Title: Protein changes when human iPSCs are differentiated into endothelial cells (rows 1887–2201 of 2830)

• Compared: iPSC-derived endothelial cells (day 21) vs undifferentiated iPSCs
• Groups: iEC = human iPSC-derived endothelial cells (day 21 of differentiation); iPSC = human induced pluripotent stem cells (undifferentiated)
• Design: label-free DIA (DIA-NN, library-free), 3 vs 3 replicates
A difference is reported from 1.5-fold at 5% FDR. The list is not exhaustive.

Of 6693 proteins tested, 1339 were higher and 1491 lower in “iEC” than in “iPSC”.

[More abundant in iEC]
• Myeloid differentiation primary response protein MyD88 (MYD88) — 2.9×, q=0.01
• Sorting nexin-12 (SNX12) — 2.9×, q=0.02
• Cadherin-2 (CDH2) — 2.9×, q=0.02
• Protein FAM114A2 (FAM114A2) — 2.9×, q=0.007
• Serine/threonine-protein phosphatase 2A 56 kDa regulatory subunit beta isoform (PPP2R5B) — 2.9×, q=0.005
• Vacuolar protein sorting-associated protein 26B (VPS26B) — 2.9×, q=0.004
• Multivesicular body subunit 12A (MVB12A) — 2.8×, q=0.01
• Tubulin alpha-3C chain (TUBA3C/TUBA3D/TUBA3E/…) — 2.8×, q=0.02
• Kelch-like protein 42 (KLHL42) — 2.8×, q=0.01
• Endoplasmic reticulum junction formation protein lunapark (LNPK) — 2.8×, q=0.01
• Centrosomal protein of 170 kDa (CEP170) — 2.8×, q=0.005
• Tumor necrosis factor receptor superfamily member 16 (NGFR) — 2.8×, q=0.02
• Septin-8 (SEPTIN8) — 2.8×, q=0.005
• Charged multivesicular body protein 5 (CHMP5) — 2.8×, q=0.02
• Xaa-Pro aminopeptidase 1 (XPNPEP1) — 2.8×, q=0.008
• Apolipoprotein L2 (APOL2) — 2.8×, q=0.04
• Inactive C-alpha-formylglycine-generating enzyme 2 (SUMF2) — 2.8×, q=0.007
• Mannosyl-oligosaccharide 1,2-alpha-mannosidase IB (MAN1A2) — 2.8×, q=0.009
• Rho-related BTB domain-containing protein 3 (RHOBTB3) — 2.8×, q=0.05
• Protein furry homolog-like (FRYL) — 2.8×, q=0.005
• Tectonin beta-propeller repeat-containing protein 1 (TECPR1) — 2.8×, q=0.02
• Synaptosomal-associated protein 29 (SNAP29) — 2.8×, q=0.006
• 5'-3' exoribonuclease 1 (XRN1) — 2.8×, q=0.01
• Kelch-like protein 22 (KLHL22) — 2.8×, q=0.03
• 3-phosphoinositide-dependent protein kinase 1 (PDPK1) — 2.8×, q=0.01
• Mitogen-activated protein kinase 1 (MAPK1) — 2.8×, q=0.01
• ER lumen protein-retaining receptor 1 (KDELR1) — 2.8×, q=0.003
• Putative WAS protein family homolog 3 (WASH3P/WASH2P) — 2.8×, q=0.02
• Protein kinase C gamma type (PRKCG/PRKCA) — 2.8×, q=0.01
• Beta-2-syntrophin (SNTB2) — 2.8×, q=0.004
• Rho GTPase-activating protein 10 (ARHGAP10) — 2.8×, q=0.01
• Ethanolamine-phosphate cytidylyltransferase (PCYT2) — 2.8×, q=0.03
• WD repeat-containing protein 11 (WDR11) — 2.8×, q=0.007
• Polyhomeotic-like protein 2 (PHC2) — 2.8×, q=0.04
• TIP41-like protein (TIPRL) — 2.8×, q=0.02
• Trifunctional enzyme subunit beta, mitochondrial (HADHB) — 2.8×, q=0.005
• Copper-transporting ATPase 2 (ATP7B) — 2.7×, q=0.05
• Amyloid beta precursor protein binding family B member 2 (APBB2) — 2.7×, q=0.02
• Glutamate dehydrogenase 1, mitochondrial (GLUD1) — 2.7×, q=0.006
• Ras-related protein Rab-6A (RAB6A) — 2.7×, q=0.006
• Glutathione peroxidase 1 (GPX1) — 2.7×, q=0.002
• Methylmalonic aciduria type A protein, mitochondrial (MMAA) — 2.7×, q=0.02
• MAP kinase-activated protein kinase 2 (MAPKAPK2) — 2.7×, q=0.02
• Protein adenylyltransferase SelO, mitochondrial (SELENOO) — 2.7×, q=0.04
• TBC1 domain family member 10B (TBC1D10B) — 2.7×, q=0.01
• POTE ankyrin domain family member I (POTEI) — 2.7×, q=0.005
• Cerebellar degeneration-related protein 2-like (CDR2L) — 2.7×, q=0.05
• Myosin light chain 1/3, skeletal muscle isoform (MYL1) — 2.7×, q=0.03
• Protein phosphatase 1 regulatory subunit 21 (PPP1R21) — 2.7×, q=0.01
• GTP:AMP phosphotransferase AK3, mitochondrial (AK3) — 2.7×, q=0.007
• Fascin (FSCN1) — 2.7×, q=0.01
• Vacuolar protein sorting-associated protein 26C (VPS26C) — 2.7×, q=0.006
• Actin-related protein 2/3 complex subunit 4 (ARPC4) — 2.7×, q=0.008
• Acid ceramidase (ASAH1) — 2.7×, q=0.02
• Endoplasmic reticulum-Golgi intermediate compartment protein 2 (ERGIC2) — 2.7×, q=0.004
• Guanine nucleotide exchange factor subunit RIC1 (RIC1) — 2.7×, q=0.01
• Anoctamin-6 (ANO6) — 2.7×, q=0.004
• Phosphatidylinositol-binding clathrin assembly protein (PICALM) — 2.7×, q=0.003
• CD81 antigen (CD81) — 2.7×, q=0.01
• Periplakin (PPL) — 2.7×, q=0.03
• Vacuolar-sorting protein SNF8 (SNF8) — 2.7×, q=0.02
• ATP-binding cassette sub-family B member 10, mitochondrial (ABCB10) — 2.7×, q=0.02
• Beta-1,3-galactosyltransferase 6 (B3GALT6) — 2.7×, q=0.01
• Trifunctional enzyme subunit alpha, mitochondrial (HADHA) — 2.7×, q=0.004
• Protein ERGIC-53 (LMAN1) — 2.7×, q=0.003
• E3 ubiquitin-protein ligase HECTD3 (HECTD3) — 2.7×, q=0.02
• Acyl-coenzyme A thioesterase 1 (ACOT1) — 2.7×, q=0.03
• Arf-GAP domain and FG repeat-containing protein 2 (AGFG2) — 2.7×, q=0.03
• POTE ankyrin domain family member F (POTEF/ACTB/ACTG1/…) — 2.7×, q=0.004
• Dehydrogenase/reductase SDR family member 7 (DHRS7) — 2.7×, q=0.01
• Ubiquitin-fold modifier 1 (UFM1) — 2.7×, q=0.02
• Rho guanine nucleotide exchange factor 1 (ARHGEF1) — 2.7×, q=0.005
• Glia-derived nexin (SERPINE2) — 2.7×, q=0.01
• Septin-2 (SEPTIN2) — 2.7×, q=0.002
• Palmitoyltransferase ZDHHC21 (ZDHHC21) — 2.7×, q=0.01
• Protease-associated domain-containing protein 1 (PRADC1) — 2.7×, q=0.02
• Uncharacterized protein C1orf198 (C1orf198) — 2.7×, q=0.03
• Ras GTPase-activating protein 1 (RASA1) — 2.7×, q=0.02
• N-acetylglucosamine-6-sulfatase (GNS) — 2.7×, q=0.01
• Protein KTI12 homolog (KTI12) — 2.7×, q=0.03
• Ras-related protein Ral-A (RALA/RALB) — 2.7×, q=0.03
• Ras GTPase-activating-like protein IQGAP1 (IQGAP1) — 2.7×, q=0.004
• C-Jun-amino-terminal kinase-interacting protein 4 (SPAG9) — 2.6×, q=0.02
• HLA class I histocompatibility antigen, alpha chain E (HLA-E) — 2.6×, q=0.02
• Ubiquitin carboxyl-terminal hydrolase 47 (USP47) — 2.6×, q=0.03
• Glutathione S-transferase 3, mitochondrial (MGST3) — 2.6×, q=0.005
• Caspase-7 (CASP7) — 2.6×, q=0.02
• Heterochromatin protein 1-binding protein 3 (HP1BP3) — 2.6×, q=0.005
• Unconventional myosin-Ie (MYO1E) — 2.6×, q=0.007
• Septin-7 (SEPTIN7) — 2.6×, q=0.004
• Transducin beta-like protein 2 (TBL2) — 2.6×, q=0.004
• E3 ubiquitin-protein ligase MARCHF5 (MARCHF5) — 2.6×, q=0.008
• Myosin light chain 6B (MYL6B/MYL6) — 2.6×, q=0.02
• Secretory carrier-associated membrane protein 3 (SCAMP3) — 2.6×, q=0.01
• Pyridoxal kinase (PDXK) — 2.6×, q=0.02
• GDP-fucose protein O-fucosyltransferase 1 (POFUT1) — 2.6×, q=0.005
• Lysosomal protective protein (CTSA) — 2.6×, q=0.005
• CYHR1 — 2.6×, q=0.01
• N(G),N(G)-dimethylarginine dimethylaminohydrolase 1 (DDAH1) — 2.6×, q=0.01
• Cyclin-dependent kinase 4 (CDK4) — 2.6×, q=0.01
• WASH complex subunit 2A (WASHC2A) — 2.6×, q=0.02
• Ras GTPase-activating protein 3 (RASA3) — 2.6×, q=0.01
• Son of sevenless homolog 1 (SOS1) — 2.6×, q=0.03
• Disks large-associated protein 4 (DLGAP4) — 2.6×, q=0.01
• Transmembrane protein 168 (TMEM168) — 2.6×, q=0.007
• Vesicle-associated membrane protein 4 (VAMP4) — 2.6×, q=0.02
• Golgin subfamily A member 1 (GOLGA1) — 2.6×, q=0.04
• cAMP-dependent protein kinase catalytic subunit alpha (PRKACA/PRKACB) — 2.6×, q=0.004
• Protein NipSnap homolog 2 (NIPSNAP2) — 2.6×, q=0.01
• Protein capicua homolog (CIC) — 2.6×, q=0.02
• DnaJ homolog subfamily C member 1 (DNAJC1) — 2.6×, q=0.01
• Sorting nexin-6 (SNX6) — 2.6×, q=0.007
• 26S proteasome non-ATPase regulatory subunit 9 (PSMD9) — 2.6×, q=0.05
• LIM domain and actin-binding protein 1 (LIMA1) — 2.6×, q=0.007
• Phosphatidylinositol transfer protein alpha isoform (PITPNA) — 2.6×, q=0.01
• Pleckstrin homology domain-containing family G member 2 (PLEKHG2) — 2.6×, q=0.02
• Bifunctional arginine demethylase and lysyl-hydroxylase JMJD6 (JMJD6) — 2.6×, q=0.01
• Glycogen [starch] synthase, muscle (GYS1) — 2.6×, q=0.02
• DCC-interacting protein 13-beta (APPL2) — 2.6×, q=0.01
• Golgin subfamily A member 4 (GOLGA4) — 2.6×, q=0.01
• Reticulon-4 (RTN4) — 2.6×, q=0.005
• Nicotinamide/nicotinic acid mononucleotide adenylyltransferase 1 (NMNAT1) — 2.6×, q=0.007
• Myc box-dependent-interacting protein 1 (BIN1) — 2.6×, q=0.02
• 3'(2'),5'-bisphosphate nucleotidase 1 (BPNT1) — 2.6×, q=0.01
• Coatomer subunit alpha (COPA) — 2.6×, q=0.009
• Soluble calcium-activated nucleotidase 1 (CANT1) — 2.6×, q=0.03
• Sorting nexin-4 (SNX4) — 2.6×, q=0.01
• ADP-ribosylation factor-like protein 10 (ARL10) — 2.6×, q=0.04
• Rap1 GTPase-GDP dissociation stimulator 1 (RAP1GDS1) — 2.6×, q=0.02
• Thiosulfate sulfurtransferase (TST) — 2.6×, q=0.008
• Ubiquitin carboxyl-terminal hydrolase MINDY-3 (MINDY3) — 2.6×, q=0.03
• Isocitrate dehydrogenase [NADP], mitochondrial (IDH2) — 2.5×, q=0.009
• WASH complex subunit 3 (WASHC3) — 2.5×, q=0.04
• Coatomer subunit beta (COPB1) — 2.5×, q=0.009
• Plasmanylethanolamine desaturase 1 (PEDS1) — 2.5×, q=0.04
• Serine/threonine-protein phosphatase 2B catalytic subunit beta isoform (PPP3CB/PPP3CC/PPP3CA) — 2.5×, q=0.008
• Coatomer subunit beta' (COPB2) — 2.5×, q=0.01
• MTOR-associated protein MEAK7 (MEAK7) — 2.5×, q=0.02
• CAP-Gly domain-containing linker protein 2 (CLIP2) — 2.5×, q=0.02
• COMM domain-containing protein 1 (COMMD1) — 2.5×, q=0.04
• ADP-ribosylation factor-related protein 1 (ARFRP1) — 2.5×, q=0.01
• Hydroxymethylglutaryl-CoA lyase, mitochondrial (HMGCL) — 2.5×, q=0.02
• Nesprin-1 (SYNE1) — 2.5×, q=0.03
• Nuclear protein localization protein 4 homolog (NPLOC4) — 2.5×, q=0.004
• Inositol polyphosphate 5-phosphatase K (INPP5K) — 2.5×, q=0.03
• Sorting nexin-17 (SNX17) — 2.5×, q=0.01
• Kinesin light chain 1 (KLC1) — 2.5×, q=0.01
• DNA dC->dU-editing enzyme APOBEC-3C (APOBEC3C) — 2.5×, q=0.02
• Ankyrin repeat domain-containing protein 13A (ANKRD13A) — 2.5×, q=0.05
• F-actin-capping protein subunit alpha-2 (CAPZA2) — 2.5×, q=0.005
• Toll-interacting protein (TOLLIP) — 2.5×, q=0.005
• Glutamine amidotransferase-like class 1 domain-containing protein 1 (GATD1) — 2.5×, q=0.01
• Zinc finger CCCH domain-containing protein 7A (ZC3H7A) — 2.5×, q=0.03
• Dynactin subunit 1 (DCTN1) — 2.5×, q=0.005
• 5'-AMP-activated protein kinase catalytic subunit alpha-2 (PRKAA2/PRKAA1) — 2.5×, q=0.01
• CMP-N-acetylneuraminate-beta-galactosamide-alpha-2,3-sialyltransferase 2 (ST3GAL2) — 2.5×, q=0.04
• Protein phosphatase PTC7 homolog (PPTC7) — 2.5×, q=0.03
• Chloride channel CLIC-like protein 1 (CLCC1) — 2.5×, q=0.02

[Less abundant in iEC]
• Histone-lysine N-methyltransferase 2D (KMT2D) — 2.9×, q=0.009
• Nuclear receptor coactivator 5 (NCOA5) — 2.9×, q=0.02
• Chromatin-remodeling ATPase INO80 (INO80) — 2.9×, q=0.02
• Apoptotic chromatin condensation inducer in the nucleus (ACIN1) — 2.8×, q=0.006
• Nuclear respiratory factor 1 (NRF1) — 2.8×, q=0.009
• Actin-like protein 6A (ACTL6A) — 2.8×, q=0.004
• eEF1A lysine and N-terminal methyltransferase (METTL13) — 2.8×, q=0.03
• Exosome complex component RRP43 (EXOSC8) — 2.8×, q=0.008
• Probable ATP-dependent RNA helicase DDX27 (DDX27) — 2.8×, q=0.01
• PHD finger protein 23 (PHF23) — 2.8×, q=0.02
• U6 snRNA-associated Sm-like protein LSm6 (LSM6) — 2.8×, q=0.006
• Target of EGR1 protein 1 (TOE1) — 2.8×, q=0.01
• Torsin-3A (TOR3A) — 2.8×, q=0.03
• Nuclear transcription factor Y subunit gamma (NFYC) — 2.8×, q=0.02
• Eukaryotic translation initiation factor 2-alpha kinase 3 (EIF2AK3) — 2.8×, q=0.05
• Cleavage and polyadenylation specificity factor subunit 3 (CPSF3) — 2.8×, q=0.005
• Ankyrin-2 (ANK2) — 2.8×, q=0.01
• Spectrin beta chain, non-erythrocytic 2 (SPTBN2) — 2.8×, q=0.01
• Histone-lysine N-methyltransferase, H3 lysine-36 specific (NSD1) — 2.8×, q=0.02
• Phospholipid-transporting ATPase IA (ATP8A1) — 2.8×, q=0.03
• Ribosome biogenesis protein NSA2 homolog (NSA2) — 2.8×, q=0.04
• mRNA turnover protein 4 homolog (MRTO4) — 2.8×, q=0.01
• Nuclear pore complex protein Nup50 (NUP50) — 2.8×, q=0.005
• Ubiquitin carboxyl-terminal hydrolase 11 (USP11) — 2.8×, q=0.01
• Chromobox protein homolog 3 (CBX3) — 2.8×, q=0.01
• RNA polymerase-associated protein CTR9 homolog (CTR9) — 2.8×, q=0.009
• Symplekin (SYMPK) — 2.8×, q=0.007
• DNA-dependent protein kinase catalytic subunit (PRKDC) — 2.8×, q=0.005
• Deubiquitinase MYSM1 (MYSM1) — 2.8×, q=0.01
• DNA-directed RNA polymerase I subunit RPA2 (POLR1B) — 2.8×, q=0.02
• Histone-binding protein RBBP4 (RBBP4) — 2.8×, q=0.005
• Gem-associated protein 4 (GEMIN4) — 2.8×, q=0.01
• Protein LSM14 homolog B (LSM14B) — 2.8×, q=0.003
• Coronin-2A (CORO2A) — 2.8×, q=0.01
• RNA-binding protein 25 (RBM25) — 2.8×, q=0.01
• Ribose-phosphate pyrophosphokinase 2 (PRPS2/PRPS1) — 2.8×, q=0.02
• THO complex subunit 5 (THOC5) — 2.8×, q=0.02
• Exosome complex component 10 (EXOSC10) — 2.8×, q=0.009
• Nucleoplasmin-3 (NPM3) — 2.8×, q=0.01
• Valine--tRNA ligase, mitochondrial (VARS2) — 2.8×, q=0.02
• Regulator of chromosome condensation (RCC1) — 2.8×, q=0.01
• Probable ATP-dependent RNA helicase DDX5 (DDX5) — 2.8×, q=0.01
• Transformer-2 protein homolog beta (TRA2B) — 2.7×, q=0.008
• C-terminal-binding protein 2 (CTBP2) — 2.7×, q=0.003
• Non-structural maintenance of chromosomes element 4 homolog A (NSMCE4A) — 2.7×, q=0.005
• Protein TASOR (TASOR) — 2.7×, q=0.02
• TBC1 domain family member 1 (TBC1D1) — 2.7×, q=0.04
• Tyrosine-protein kinase Lyn (LYN) — 2.7×, q=0.03
• DNA-directed RNA polymerase I subunit RPA1 (POLR1A) — 2.7×, q=0.01
• All trans-polyprenyl-diphosphate synthase PDSS2 (PDSS2) — 2.7×, q=0.01
• Acyl-CoA (8-3)-desaturase (FADS1) — 2.7×, q=0.005
• RNA-binding protein 12B (RBM12B) — 2.7×, q=0.01
• Histone acetyltransferase type B catalytic subunit (HAT1) — 2.7×, q=0.01
• Solute carrier family 53 member 1 (XPR1) — 2.7×, q=0.03
• Histone-lysine N-methyltransferase SETD1A (SETD1A) — 2.7×, q=0.02
• Zinc finger C3H1 domain-containing protein (ZFC3H1) — 2.7×, q=0.006
• Non-POU domain-containing octamer-binding protein (NONO) — 2.7×, q=0.01
• PAX3- and PAX7-binding protein 1 (PAXBP1) — 2.7×, q=0.01
• RNA-binding protein 15 (RBM15) — 2.7×, q=0.01
• Epoxide hydrolase 1 (EPHX1) — 2.7×, q=0.01
• Ras GTPase-activating protein 2 (RASA2) — 2.7×, q=0.03
• Nuclear receptor subfamily 2 group F member 6 (NR2F6) — 2.7×, q=0.01
• Dolichyl pyrophosphate Glc1Man9GlcNAc2 alpha-1,3-glucosyltransferase (ALG8) — 2.7×, q=0.03
• Magnesium transporter MRS2 homolog, mitochondrial (MRS2) — 2.7×, q=0.01
• Ribosomal RNA-processing protein 7 homolog A (RRP7A) — 2.7×, q=0.01
• C-1-tetrahydrofolate synthase, cytoplasmic (MTHFD1) — 2.7×, q=0.01
• Nucleus accumbens-associated protein 1 (NACC1) — 2.7×, q=0.005
• Protein argonaute-1 (AGO1) — 2.7×, q=0.02
• Eukaryotic translation initiation factor 1A, X-chromosomal (EIF1AX) — 2.7×, q=0.008
• Sodium bicarbonate cotransporter 3 (SLC4A7) — 2.7×, q=0.04
• Histone demethylase UTY (UTY/KDM6A) — 2.7×, q=0.01
• SH3 domain-binding glutamic acid-rich-like protein 2 (SH3BGRL2) — 2.7×, q=0.01
• NEDD4-like E3 ubiquitin-protein ligase WWP2 (WWP2) — 2.7×, q=0.01
• TBC1 domain family member 22B (TBC1D22B) — 2.7×, q=0.03
• Splicing factor YJU2 (YJU2) — 2.7×, q=0.01
• Aldehyde dehydrogenase family 3 member A2 (ALDH3A2) — 2.7×, q=0.01
• Ribonuclease T2 (RNASET2) — 2.7×, q=0.04
• Nucleolin (NCL) — 2.7×, q=0.007
• Lamin-B1 (LMNB1) — 2.7×, q=0.02
• ADP-ribosylation factor-like protein 6-interacting protein 6 (ARL6IP6) — 2.7×, q=0.02
• Speckle targeted PIP5K1A-regulated poly(A) polymerase (TUT1) — 2.7×, q=0.04
• Transcription initiation factor TFIID subunit 11 (TAF11) — 2.7×, q=0.04
• Bis(5'-adenosyl)-triphosphatase ENPP4 (ENPP4) — 2.7×, q=0.05
• Protein Red (IK) — 2.7×, q=0.01
• Pre-rRNA-processing protein TSR1 homolog (TSR1) — 2.7×, q=0.004
• U3 small nucleolar ribonucleoprotein protein MPP10 (MPHOSPH10) — 2.7×, q=0.01
• GTP-binding protein 4 (GTPBP4) — 2.7×, q=0.02
• C-Maf-inducing protein (CMIP) — 2.7×, q=0.01
• Heterogeneous nuclear ribonucleoprotein A/B (HNRNPAB) — 2.7×, q=0.009
• Dual specificity protein phosphatase 23 (DUSP23) — 2.7×, q=0.02
• Transcription elongation factor SPT6 (SUPT6H) — 2.7×, q=0.01
• Mitochondrial mRNA pseudouridine synthase RPUSD3 (RPUSD3) — 2.7×, q=0.02
• Phosphoserine aminotransferase (PSAT1) — 2.7×, q=0.05
• THO complex subunit 1 (THOC1) — 2.7×, q=0.02
• Zinc transporter SLC39A7 (SLC39A7) — 2.7×, q=0.04
• Crooked neck-like protein 1 (CRNKL1) — 2.7×, q=0.01
• C2 domain-containing protein 5 (C2CD5) — 2.6×, q=0.02
• Ceramide synthase 6 (CERS6) — 2.6×, q=0.03
• NHP2-like protein 1 (SNU13) — 2.6×, q=0.01
• VWFA and cache domain-containing protein 1 (CACHD1) — 2.6×, q=0.02
• U1 small nuclear ribonucleoprotein 70 kDa (SNRNP70) — 2.6×, q=0.005
• RNA helicase aquarius (AQR) — 2.6×, q=0.01
• Protein unc-93 homolog B1 (UNC93B1) — 2.6×, q=0.01
• Transcriptional regulator ATRX (ATRX) — 2.6×, q=0.005
• Nuclear cap-binding protein subunit 1 (NCBP1) — 2.6×, q=0.006
• Exosome complex component RRP4 (EXOSC2) — 2.6×, q=0.006
• General transcription factor IIH subunit 4 (GTF2H4) — 2.6×, q=0.05
• Nucleoporin SEH1 (SEH1L) — 2.6×, q=0.01
• Serine/arginine repetitive matrix protein 1 (SRRM1) — 2.6×, q=0.004
• Transcription intermediary factor 1-beta (TRIM28) — 2.6×, q=0.01
• Nucleolar and coiled-body phosphoprotein 1 (NOLC1) — 2.6×, q=0.006
• NAD-dependent protein deacylase sirtuin-5, mitochondrial (SIRT5) — 2.6×, q=0.04
• Zinc finger protein 706 (ZNF706) — 2.6×, q=0.02
• Hydroxymethylglutaryl-CoA synthase, cytoplasmic (HMGCS1) — 2.6×, q=0.02
• Pre-mRNA-splicing factor SPF27 (BCAS2) — 2.6×, q=0.01
• Phosphopantothenoylcysteine decarboxylase (PPCDC) — 2.6×, q=0.04
• UDP-N-acetylglucosamine--peptide N-acetylglucosaminyltransferase 110 kDa subunit (OGT) — 2.6×, q=0.008
• Protein lin-28 homolog B (LIN28B) — 2.6×, q=0.01
• Histone deacetylase 1 (HDAC1) — 2.6×, q=0.008
• B-cell CLL/lymphoma 7 protein family member A (BCL7A/BCL7C/BCL7B) — 2.6×, q=0.01
• Afadin (AFDN) — 2.6×, q=0.01
• DNA mismatch repair protein Msh3 (MSH3) — 2.6×, q=0.01
• Nucleolus and neural progenitor protein (NEPRO) — 2.6×, q=0.008
• DDB1- and CUL4-associated factor 11 (DCAF11) — 2.6×, q=0.03
• Kinetochore-associated protein 1 (KNTC1) — 2.6×, q=0.03
• Bromodomain-containing protein 9 (BRD9) — 2.6×, q=0.01
• Chromodomain Y-like protein (CDYL) — 2.6×, q=0.01
• ATP-dependent RNA helicase DHX15 (DHX15) — 2.6×, q=0.007
• Proline-, glutamic acid- and leucine-rich protein 1 (PELP1) — 2.6×, q=0.02
• WD40 repeat-containing protein SMU1 (SMU1) — 2.6×, q=0.007
• Roundabout homolog 2 (ROBO2/ROBO1) — 2.6×, q=0.02
• PHD finger protein 14 (PHF14) — 2.6×, q=0.02
• Putative small nuclear ribonucleoprotein G-like protein 15 (SNRPGP15) — 2.6×, q=0.004
• 10 kDa heat shock protein, mitochondrial (HSPE1) — 2.6×, q=0.003
• Ribosome biogenesis protein WDR12 (WDR12) — 2.6×, q=0.01
• Protein tyrosine phosphatase type IVA 2 (PTP4A2/PTP4A1) — 2.6×, q=0.02
• Cyclic AMP-dependent transcription factor ATF-1 (ATF1) — 2.6×, q=0.05
• H/ACA ribonucleoprotein complex non-core subunit NAF1 (NAF1) — 2.6×, q=0.01
• Smad nuclear-interacting protein 1 (SNIP1) — 2.6×, q=0.03
• GTP-binding protein 1 (GTPBP1) — 2.6×, q=0.02
• BRCA2 and CDKN1A-interacting protein (BCCIP) — 2.6×, q=0.007
• MAP3K12-binding inhibitory protein 1 (MBIP) — 2.6×, q=0.02
• RNA-binding protein with serine-rich domain 1 (RNPS1) — 2.6×, q=0.01
• ATP-dependent RNA helicase DHX8 (DHX8) — 2.6×, q=0.01
• E3 ubiquitin-protein ligase UHRF2 (UHRF2) — 2.6×, q=0.02
• Probable ATP-dependent RNA helicase DDX17 (DDX17) — 2.6×, q=0.01
• Thyroid hormone receptor-associated protein 3 (THRAP3) — 2.6×, q=0.01
• Serine/threonine-protein phosphatase 2A 65 kDa regulatory subunit A beta isoform (PPP2R1B) — 2.6×, q=0.04
• CWF19-like protein 2 (CWF19L2) — 2.6×, q=0.02
• Cyclin-L2 (CCNL2) — 2.6×, q=0.03
• N-alpha-acetyltransferase 40 (NAA40) — 2.6×, q=0.01
• Heterogeneous nuclear ribonucleoprotein D-like (HNRNPDL) — 2.6×, q=0.02
• Membrane-associated progesterone receptor component 1 (PGRMC1) — 2.6×, q=0.006
• Ezrin (EZR) — 2.6×, q=0.04
• Transcription factor A, mitochondrial (TFAM) — 2.5×, q=0.01
• Grancalcin (GCA) — 2.5×, q=0.05
• Ribosomal biogenesis protein LAS1L (LAS1L) — 2.5×, q=0.02